**Mouse heart metabolites after 10 Gy irradiation in saline-treated mice (negative ion mode)**

Mice received saline infusions as the control for an iron-overload regimen. They were then given 10 Gy of caesium-137 gamma radiation in two fractions three hours apart, and hearts were collected four days later. Non-irradiated, saline-treated hearts serve as the reference, and metabolites were profiled by LC-MS in negative ion mode.

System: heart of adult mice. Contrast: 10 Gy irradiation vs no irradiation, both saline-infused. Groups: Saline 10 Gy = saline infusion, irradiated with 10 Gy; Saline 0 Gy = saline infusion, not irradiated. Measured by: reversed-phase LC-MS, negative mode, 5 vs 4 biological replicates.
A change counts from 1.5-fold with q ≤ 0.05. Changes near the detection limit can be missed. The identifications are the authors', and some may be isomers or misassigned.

Of 81 compounds compared, 2 were higher and 3 lower in “Saline 10 Gy” than in “Saline 0 Gy”.

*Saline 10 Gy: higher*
Adenylosuccinic acid: 6.7×, 5/5 agree; IMP: 2×, 5/5 agree.

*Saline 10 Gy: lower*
Fructose 1,6-bisphosphate: 5.1×, 5/5 agree; CDP: 4.4×, 4/4 agree; Succinic acid: 4×, 5/5 agree.

Adenylosuccinic acid and IMP, both intermediates of the purine nucleotide cycle, are higher after irradiation. Fructose 1,6-bisphosphate, CDP and succinate are lower.